Title: Myom1 – myomesin-1 in Cavia porcellus [XP_013002154.1]

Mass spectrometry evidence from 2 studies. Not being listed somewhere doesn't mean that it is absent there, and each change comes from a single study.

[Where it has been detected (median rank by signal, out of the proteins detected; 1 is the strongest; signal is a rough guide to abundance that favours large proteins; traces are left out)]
* sclera  rank 1000 of 6100 (1 study)
* choroid  rank 3600 of 6700 (1 study)

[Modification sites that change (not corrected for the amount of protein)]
* S1057 phosphorylation (XP_013002154.1): aortic constriction plus isoproterenol heart failure vs sham control — left ventricle free wall of guinea pig hearts — 2× higher (n=4)
* S117 phosphorylation (XP_013002154.1): aortic constriction plus isoproterenol heart failure vs sham control — left ventricle free wall of guinea pig hearts — 1.4× lower (n=4)
* S930 phosphorylation (XP_013002154.1): aortic constriction plus isoproterenol heart failure vs sham control — left ventricle free wall of guinea pig hearts — 1.6× higher (n=4)